# Canis lupus Large ribosomal subunit protein uL11 (RPL12)

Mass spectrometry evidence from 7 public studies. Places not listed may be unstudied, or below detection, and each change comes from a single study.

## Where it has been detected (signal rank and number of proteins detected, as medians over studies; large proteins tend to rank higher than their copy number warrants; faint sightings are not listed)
- endothelial colony-forming cells: #250 of 7200 (1 study)
- MDCK cells: #100 of 690 (2 studies, 72 to 130)
- SI-6 cells (Canis lupus familiaris with Influenza A virus): #240 of 1300 (1 study)
- MDCK cells (Canis lupus familiaris with Influenza A virus): #280 of 1300 (1 study)

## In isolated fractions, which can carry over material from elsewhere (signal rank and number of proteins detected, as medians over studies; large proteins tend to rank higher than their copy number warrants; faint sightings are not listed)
- dog uterine stromal cells, extracellular vesicles: #60 of 2200 (1 study)
- bone marrow mesenchymal stem cells, culture medium: #150 of 560 (1 study)
- duodenum, mucus: #540 of 3300 (1 study)
- jejunum, mucus: #560 of 3500 (1 study)
- distal colon, mucus: #580 of 3600 (1 study)
- cecum, mucus: #540 of 2700 (1 study)
- ileum, mucus: #590 of 3100 (1 study)
- proximal colon, mucus: #640 of 3200 (1 study)